# CG1218 – Histone PARylation factor 1-like, Drosophila melanogaster [Q9VNI3]

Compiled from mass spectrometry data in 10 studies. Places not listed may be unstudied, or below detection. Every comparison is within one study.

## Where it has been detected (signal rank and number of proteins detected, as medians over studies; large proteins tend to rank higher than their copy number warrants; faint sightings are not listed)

  preblastoderm embryo extract [rank 370 of 2500 (1 study)]
  embryo [rank 860 of 1600 (1 study)]
  S2R+ cells [rank 1500 of 4200 (1 study)]
  head [rank 2400 of 5800 (2 studies, 1300 to 3500)]
  whole body [rank 2900 of 4900 (2 studies, 1600 to 4200)]
  larva [rank 3500 of 5100 (2 studies, 3500 to 3600)]
  prepupa [rank 4200 of 6900 (1 study)]

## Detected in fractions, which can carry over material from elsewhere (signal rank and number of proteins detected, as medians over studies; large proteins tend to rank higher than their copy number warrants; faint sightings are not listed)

  L2-4 cells, chromatin [rank 710 of 3400 (1 study)]
  L2-4 cells, soluble nuclear extract [rank 890 of 3800 (1 study)]

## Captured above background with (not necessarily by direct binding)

  anti-dCoREST pull-downs from nuclear extracts of Drosophila melanogaster S2 cells; anti-dCoREST pull-down vs IgG control: quantified only in anti-dCoREST (n=4)